# Drain-fluid proteins in human patients with versus without anastomotic leakage on day 2 after gastrointestinal surgery

Peritoneal drain fluid from the second postoperative day was compared between patients who developed an anastomotic leak and patients who recovered without one. A leak releases bowel or pancreatic contents into the abdominal cavity and drives local inflammation. Drain-fluid proteins are studied as possible early warning markers.

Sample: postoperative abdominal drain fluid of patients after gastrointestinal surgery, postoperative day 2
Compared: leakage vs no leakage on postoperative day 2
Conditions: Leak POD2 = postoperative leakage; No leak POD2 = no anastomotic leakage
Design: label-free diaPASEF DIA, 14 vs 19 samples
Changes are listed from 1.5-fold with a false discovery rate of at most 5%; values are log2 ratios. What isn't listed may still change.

Of 1359 proteins tested, none was higher and 3 lower in “Leak POD2” than in “No leak POD2”.

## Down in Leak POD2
{"gene_name": "BTD", "protein_id": "P43251", "protein": "Biotinidase", "log2_ratio": -1.2, "replicates_agreeing": "14/14", "q": 0.008}
{"gene_name": "CD44", "protein_id": "P16070", "protein": "CD44 antigen", "log2_ratio": -0.8, "replicates_agreeing": "14/14", "q": 0.02}
{"gene_name": "CD163", "protein_id": "Q86VB7", "protein": "Scavenger receptor cysteine-rich type 1 protein M130", "log2_ratio": -0.7, "replicates_agreeing": "14/14", "q": 0.008}

Biotinidase, CD44 and the macrophage scavenger receptor CD163 are lower in leak fluid. Soluble CD163 and CD44 are shed from macrophages and other cells during tissue repair. Few proteins pass the strict test at this early day.